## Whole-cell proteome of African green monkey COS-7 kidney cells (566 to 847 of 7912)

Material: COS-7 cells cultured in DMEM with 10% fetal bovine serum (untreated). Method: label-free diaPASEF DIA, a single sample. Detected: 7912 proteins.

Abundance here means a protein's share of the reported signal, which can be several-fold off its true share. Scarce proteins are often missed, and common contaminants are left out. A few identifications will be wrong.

Rank	Gene name	Protein	Amount (%)
566	PSMD11	26S proteasome non-ATPase regulatory subunit 11	0.032
567	EIF4B	Eukaryotic translation initiation factor 4B	0.032
568	SDHB	Succinate dehydrogenase [ubiquinone] iron-sulfur subunit, mitochondrial	0.032
569	PLD3	5'-3' exonuclease PLD3	0.032
570	MYBBP1A	MYB binding protein 1a	0.032
571	PSMB5	Proteasome subunit beta	0.032
572	BLVRA	Biliverdin reductase A	0.032
573	KIF5B	Kinesin-like protein	0.032
574	SRP68	Signal recognition particle subunit SRP68	0.032
575	SPTBN1	Spectrin beta chain	0.032
576	ARCN1	Coatomer subunit delta	0.032
577	RPL27	60S ribosomal protein L27	0.032
578	SRSF9	Serine/arginine-rich splicing factor 9	0.032
579	CLTA	Clathrin light chain	0.032
580	MKI67	Marker of proliferation Ki-67	0.031
581	SMC1A	Structural maintenance of chromosomes protein 1A	0.031
582	PSME2	Proteasome activator complex subunit 2	0.031
583	ANXA11	Annexin	0.031
584	ANP32E	Acidic leucine-rich nuclear phosphoprotein 32 family member	0.031
585	RAB2A	small monomeric GTPase	0.031
586	A0A0D9SD63	protein-synthesizing GTPase	0.031
587	TXNDC5	Thioredoxin domain-containing protein 5	0.031
588	APOA1BP	NAD(P)H-hydrate epimerase	0.031
589	ATP2B1	Calcium-transporting ATPase	0.031
590	CTPS1	CTP synthase	0.031
591	ANP32B	Acidic leucine-rich nuclear phosphoprotein 32 family member	0.031
592	A0A0D9SD96	Cytochrome c	0.031
593	SMARCA5	SWI/SNF related, matrix associated, actin dependent regulator of chromatin, subfamily a, member 5	0.031
594	RPS21	40S ribosomal protein S21	0.031
595	PDLIM2	PDZ and LIM domain protein 2	0.031
596	ACTR1A	Actin related protein 1A	0.031
597	ATP2A2	Calcium-transporting ATPase	0.031
598	UQCRC2	Cytochrome b-c1 complex subunit 2, mitochondrial	0.031
599	UFM1	Ubiquitin-fold modifier 1	0.031
600	MTDH	Metadherin	0.031
601	TPM4	Tropomyosin 4	0.031
602	NOP58	Nucleolar protein 58	0.03
603	SEC61B	Protein transport protein Sec61 subunit beta	0.03
604	A0A0D9S958	Ribosomal protein L37a	0.03
605	CRIP1	Cysteine-rich protein 1	0.03
606	CAPZB	F-actin-capping protein subunit beta	0.03
607	EIF3K	Eukaryotic translation initiation factor 3 subunit K	0.03
608	COPG1	Coatomer subunit gamma	0.03
609	TALDO1	Transaldolase	0.03
610	BAZ1A	Bromodomain adjacent to zinc finger domain protein 1A	0.03
611	ZYX	Zyxin	0.03
612	PSME1	Proteasome activator complex subunit 1	0.03
613	PSMC2	26S proteasome regulatory subunit 7	0.03
614	RPS15	40S ribosomal protein S15	0.03
615	EIF1AX	Eukaryotic translation initiation factor 4C	0.03
616	GCN1	Stalled ribosome sensor GCN1	0.03
617	NT5C2	Cytosolic purine 5'-nucleotidase	0.03
618	A0A0D9S0C0	Ig-like domain-containing protein	0.03
619	A0A0D9S8N2	TAR DNA-binding protein 43	0.03
620	CDH2	Cadherin-2	0.029
621	EHD4	EH domain containing 4	0.029
622	DNAJA1	DnaJ homolog subfamily A member 1	0.029
623	TUBB2B	Tubulin beta chain	0.029
624	SLC25A6	ADP/ATP translocase	0.029
625	CAD	Multifunctional protein CAD	0.029
626	PAFAH1B1	Platelet activating factor acetylhydrolase 1b regulatory subunit 1	0.029
627	AARS	Alanine--tRNA ligase	0.029
628	UQCRFS1	Cytochrome b-c1 complex subunit Rieske, mitochondrial	0.029
629	FUBP1	Far upstream element-binding protein 1	0.029
630	EIF5B	Eukaryotic translation initiation factor 5B	0.029
631	ACD	ACD shelterin complex subunit and telomerase recruitment factor	0.029
632	EIF4H	Eukaryotic translation initiation factor 4H	0.029
633	STRAP	Serine-threonine kinase receptor-associated protein	0.029
634	Chsa-A	MHC class IA antigen	0.029
635	VPS26A	VPS26 retromer complex component A	0.029
636	EIF3G	Eukaryotic translation initiation factor 3 subunit G	0.029
637	SNRPD1	Small nuclear ribonucleoprotein Sm D1	0.029
638	A0A0D9QXK8	RRM domain-containing protein	0.029
639	CTTN	Src substrate cortactin	0.029
640	PRPF8	Pre-mRNA-processing-splicing factor 8	0.029
641	EIF3F	Eukaryotic translation initiation factor 3 subunit F	0.029
642	HMGA1	High mobility group protein HMG-I/HMG-Y	0.029
643	LUC7L2	RNA-binding protein Luc7-like	0.029
644	MCM6	DNA replication licensing factor MCM6	0.029
645	YWHAH	Tyrosine 3-monooxygenase/tryptophan 5-monooxygenase activation protein eta	0.029
646	MAGOH	Mago homolog B, exon junction complex subunit	0.028
647	RUVBL1	RuvB-like helicase	0.028
648	CORO1B	Coronin	0.028
649	HPRT1	Hypoxanthine-guanine phosphoribosyltransferase	0.028
650	PRAF2	PRA1 family protein	0.028
651	CNDP2	Cytosolic non-specific dipeptidase	0.028
652	SARNP	SAP domain-containing ribonucleoprotein	0.028
653	PSMC6	26S proteasome regulatory subunit 10B	0.028
654	PSMD3	26S proteasome non-ATPase regulatory subunit 3	0.028
655	DLST	Dihydrolipoyllysine-residue succinyltransferase component of 2-oxoglutarate dehydrogenase complex, mitochondrial	0.028
656	CCAR2	Cell cycle and apoptosis regulator 2	0.028
657	SPTLC2	Serine palmitoyltransferase long chain base subunit 2	0.028
658	PSMB3	Proteasome subunit beta	0.028
659	PNP	Purine nucleoside phosphorylase	0.028
660	PSMC3	Proteasome 26S subunit, ATPase 3	0.028
661	CAPNS1	Calpain small subunit 1	0.028
662	CHD4	Chromodomain-helicase-DNA-binding protein 4	0.028
663	TFRC	Transferrin receptor protein 1	0.028
664	HMGB2	High mobility group protein B2	0.028
665	A0A0D9SCC3	26S proteasome regulatory subunit 4	0.028
666	ERH	Enhancer of rudimentary homolog	0.028
667	ALDH2	aldehyde dehydrogenase (NAD(+))	0.028
668	A0A0D9SCE0	Large ribosomal subunit protein eL21	0.028
669	PLOD3	procollagen-lysine 5-dioxygenase	0.028
670	KRAS	small monomeric GTPase	0.028
671	STAU1	Double-stranded RNA-binding protein Staufen homolog 1	0.028
672	S100A2	Protein S100	0.028
673	VAMP3	Vesicle associated membrane protein 3	0.028
674	SRSF11	Serine and arginine rich splicing factor 11	0.027
675	FKBP9	peptidylprolyl isomerase	0.027
676	A0A0D9S9U5	Mitochondrial import receptor subunit TOM20 homolog	0.027
677	A0A0D9RLE5	Cytosolic fatty-acid binding proteins domain-containing protein	0.027
678	DDX18	ATP-dependent RNA helicase	0.027
679	SMARCC2	SWI/SNF related, matrix associated, actin dependent regulator of chromatin subfamily c member 2	0.027
680	RCC1	Regulator of chromosome condensation	0.027
681	ALYREF	Aly/REF export factor	0.027
682	PNKP	Bifunctional polynucleotide phosphatase/kinase	0.027
683	CD44	CD44 antigen	0.027
684	BAZ1B	Tyrosine-protein kinase BAZ1B	0.027
685	NDUFA2	NADH dehydrogenase [ubiquinone] 1 alpha subcomplex subunit 2	0.027
686	UBA2	SUMO-activating enzyme subunit 2	0.027
687	CBX5	Chromobox 5	0.027
688	RAB11B	small monomeric GTPase	0.027
689	TMX1	Thioredoxin-related transmembrane protein 1	0.027
690	PPP2CB	Serine/threonine-protein phosphatase	0.027
691	THRAP3	Thyroid hormone receptor associated protein 3	0.027
692	SNRPB	Small nuclear ribonucleoprotein-associated protein	0.027
693	PDCD6IP	Programmed cell death 6-interacting protein	0.027
694	PPP1CB	Serine/threonine-protein phosphatase	0.027
695	CDC5L	Cell division cycle 5-like protein	0.027
696	RTCB	RNA-splicing ligase RtcB homolog	0.027
697	FEN1	Flap endonuclease 1	0.027
698	IDH2	Isocitrate dehydrogenase	0.027
699	PDAP1	Casein kinase substrate phosphoprotein PP28 domain-containing protein	0.027
700	PAFAH1B2	Platelet-activating factor acetylhydrolase IB subunit alpha2	0.027
701	PSMA6	Proteasome subunit alpha type	0.027
702	COX5B	Cytochrome c oxidase subunit 5B, mitochondrial	0.026
703	HNRNPDL	Heterogeneous nuclear ribonucleoprotein D-like	0.026
704	RCC2	Regulator of chromosome condensation 2	0.026
705	LYN	Tyrosine-protein kinase	0.026
706	RHOB	Ras homolog family member B	0.026
707	A0A0D9SC51	Ribosomal protein L32	0.026
708	A0A0D9S219	Microtubule associated protein 1 light chain 3 beta	0.026
709	PGK2	Phosphoglycerate kinase	0.026
710	UBQLN1	Ubiquilin 1	0.026
711	CIRBP	Cold-inducible RNA-binding protein	0.026
712	TRA2B	Transformer-2 protein homolog beta	0.026
713	LMAN2	Lectin, mannose binding 2	0.026
714	CNBP	CCHC-type zinc finger nucleic acid binding protein	0.026
715	GLRX3	Glutaredoxin-3	0.026
716	SEC22B	Vesicle-trafficking protein SEC22b	0.026
717	A0A0D9SC47	Calponin	0.026
718	PRPS2	Ribose-phosphate pyrophosphokinase 2	0.026
719	SF3B2	Splicing factor 3b subunit 2	0.026
720	IFI16	Interferon gamma inducible protein 16	0.026
721	CNPY2	Canopy FGF signaling regulator 2	0.026
722	CAPN2	Calpain-2 catalytic subunit	0.026
723	YBX3	Y-box binding protein 3	0.026
724	A0A0D9SCN6	60S ribosomal protein L7a	0.026
725	GAR1	H/ACA ribonucleoprotein complex subunit	0.025
726	A0A0D9RKW2	High mobility group protein B3	0.025
727	CBX3	Chromo domain-containing protein	0.025
728	IMPDH	Inosine-5'-monophosphate dehydrogenase	0.025
729	AKAP12	A-kinase anchoring protein 12	0.025
730	ABCF1	ATP-binding cassette sub-family F member 1	0.025
731	SF1	Splicing factor 1	0.025
732	RALY	RALY heterogeneous nuclear ribonucleoprotein	0.025
733	TGM2	Protein-glutamine gamma-glutamyltransferase 2	0.025
734	MCTS1	Malignant T-cell-amplified sequence	0.025
735	VAPA	Vesicle-associated membrane protein-associated protein A	0.025
736	SF3B6	Splicing factor 3B subunit 6	0.025
737	PSMB6	Proteasome subunit beta	0.025
738	QKI	KH domain-containing RNA-binding protein QKI	0.025
739	PSME3	Proteasome activator complex subunit 3	0.025
740	GNG12	Guanine nucleotide-binding protein subunit gamma	0.025
741	SNRPF	Small nuclear ribonucleoprotein F	0.025
742	A0A0D9RHE8	MARCKS-related protein	0.025
743	AP2A1	Adaptor related protein complex 2 subunit alpha 1	0.025
744	MYL6B	Myosin light chain 6B	0.025
745	LRRC47	Leucine-rich repeat-containing protein 47	0.025
746	PSMD13	26S proteasome non-ATPase regulatory subunit 13	0.025
747	SRRM2	Serine/arginine repetitive matrix 2	0.025
748	ATXN2L	Ataxin 2 like	0.025
749	KHDRBS1	KH domain-containing, RNA-binding, signal transduction-associated protein 1	0.025
750	CAVIN1	Caveolae associated protein 1	0.025
751	A0A0D9S8E2	Ribosome assembly factor mrt4	0.025
752	SOD2	Superoxide dismutase	0.025
753	A0A0D9RGK7	Profilin	0.025
754	GOLGB1	Golgin B1	0.025
755	RPL7L1	Ribosomal protein L7 like 1	0.025
756	BLMH	Bleomycin hydrolase	0.025
757	DNAJB1	DnaJ heat shock protein family (Hsp40) member B1	0.025
758	RAB6A	small monomeric GTPase	0.025
759	HNRNPUL1	Heterogeneous nuclear ribonucleoprotein U like 1	0.025
760	POR	NADPH--cytochrome P450 reductase	0.024
761	PYGB	Alpha-1,4 glucan phosphorylase	0.024
762	TPD52L2	TPD52 like 2	0.024
763	A0A0D9S9R6	Cytochrome c oxidase subunit 6C	0.024
764	GSN	Gelsolin	0.024
765	TMCO1	Calcium load-activated calcium channel	0.024
766	PPP2CA	Serine/threonine-protein phosphatase	0.024
767	SLC7A5	Solute carrier family 7 member 5	0.024
768	EIF2S2	Eukaryotic translation initiation factor 2 subunit beta	0.024
769	A0A0D9RKY6	Globin domain-containing protein	0.024
770	UBL5	Ubiquitin-like protein 5	0.024
771	LSM6	U6 snRNA-associated Sm-like protein LSm6	0.024
772	EIF4E	Eukaryotic translation initiation factor 4E	0.024
773	ANXA7	Annexin	0.024
774	RBM4B	RNA binding motif protein 4B	0.024
775	PDLIM7	PDZ and LIM domain protein 7	0.024
776	MRPS7	Small ribosomal subunit protein uS7m	0.024
777	TXNL1	Thioredoxin-like protein 1	0.024
778	GFAP	Glial fibrillary acidic protein	0.024
779	FTSJ3	pre-rRNA processing protein FTSJ3	0.024
780	GNA11	Guanine nucleotide-binding protein subunit alpha	0.024
781	SLC25A13	Electrogenic aspartate/glutamate antiporter SLC25A13, mitochondrial	0.024
782	OAT	Ornithine aminotransferase	0.024
783	MRPL40	Large ribosomal subunit protein mL40	0.024
784	CALU	Calumenin	0.024
785	A0A0D9S944	Actin-related protein 2/3 complex subunit 3	0.024
786	PRMT5	Protein arginine N-methyltransferase 5	0.024
787	RRS1	Ribosome biogenesis regulatory protein	0.024
788	DCTN2	Dynactin subunit 2	0.024
789	CLPX	ATP-dependent clpX-like chaperone, mitochondrial	0.024
790	XRN2	5'-3' exoribonuclease	0.024
791	RPL9	Large ribosomal subunit protein uL6	0.024
792	RANBP1	Ran-specific GTPase-activating protein	0.023
793	PAFAH1B3	Platelet-activating factor acetylhydrolase IB subunit alpha1	0.023
794	GTF2I	General transcription factor II-I	0.023
795	DHCR7	7-dehydrocholesterol reductase	0.023
796	CARS1	Cysteine--tRNA ligase, cytoplasmic	0.023
797	A0A0D9R7L9	RNA-binding protein 14	0.023
798	DSP	Desmoplakin	0.023
799	HDLBP	Vigilin	0.023
800	RCN1	Reticulocalbin 1	0.023
801	SRSF2	Serine/arginine-rich splicing factor 2	0.023
802	RPSA	Small ribosomal subunit protein uS2	0.023
803	PSMD7	26S proteasome non-ATPase regulatory subunit 7	0.023
804	PGD	6-phosphogluconate dehydrogenase, decarboxylating	0.023
805	A0A0D9SDP0	EF-hand domain-containing protein	0.023
806	PGLS	6-phosphogluconolactonase	0.023
807	FARSB	Phenylalanine--tRNA ligase beta subunit	0.023
808	NCSTN	Nicastrin	0.023
809	FXR1	RNA-binding protein FXR1	0.023
810	A0A0D9R4B8	Multifunctional methyltransferase subunit TRM112-like protein	0.023
811	CMTM6	CKLF like MARVEL transmembrane domain containing 6	0.023
812	GFM1	Elongation factor G, mitochondrial	0.023
813	U2AF1	U2 small nuclear RNA auxiliary factor 1	0.023
814	EWSR1	RNA-binding protein EWS	0.023
815	EIF3D	Eukaryotic translation initiation factor 3 subunit D	0.023
816	EMD	Emerin	0.023
817	HINT1	Histidine triad nucleotide binding protein 1	0.023
818	EMC6	ER membrane protein complex subunit 6	0.023
819	HACD3	Very-long-chain (3R)-3-hydroxyacyl-CoA dehydratase	0.023
820	DNAJC9	DnaJ homolog subfamily C member 9	0.022
821	UPF1	Regulator of nonsense transcripts 1	0.022
822	EMC1	ER membrane protein complex subunit 1	0.022
823	NMT1	Glycylpeptide N-tetradecanoyltransferase	0.022
824	UAP1	UDP-N-acetylhexosamine pyrophosphorylase	0.022
825	MBOAT7	Lysophospholipid acyltransferase 7	0.022
826	ETHE1	Persulfide dioxygenase ETHE1, mitochondrial	0.022
827	COX5A	Cytochrome c oxidase subunit 5A, mitochondrial	0.022
828	ATP5PB	ATP synthase subunit b	0.022
829	NDUFS1	NADH-ubiquinone oxidoreductase 75 kDa subunit, mitochondrial	0.022
830	COTL1	Coactosin-like protein	0.022
831	JPT2	Jupiter microtubule associated homolog 2	0.022
832	NSDHL	Sterol-4-alpha-carboxylate 3-dehydrogenase, decarboxylating	0.022
833	HYOU1	Hypoxia up-regulated protein 1	0.022
834	DUT	Deoxyuridine 5'-triphosphate nucleotidohydrolase	0.022
835	ACTR2	Actin-related protein 2	0.022
836	SLC16A3	Solute carrier family 16 member 3	0.022
837	RAD23B	UV excision repair protein RAD23	0.022
838	MAPRE1	Microtubule-associated protein RP/EB family member 1	0.022
839	PDCD5	Programmed cell death protein 5	0.022
840	WBP11	WW domain binding protein 11	0.022
841	SQOR	Sulfide:quinone oxidoreductase, mitochondrial	0.022
842	PGM2	Phosphopentomutase	0.022
843	HEATR1	HEAT repeat-containing protein 1	0.022
844	ATP5ME	ATP synthase F(0) complex subunit e, mitochondrial	0.022
845	KPNA4	Importin subunit alpha	0.022
846	RBX1	E3 ubiquitin-protein ligase RBX1	0.022
847	CNN3	Calponin	0.022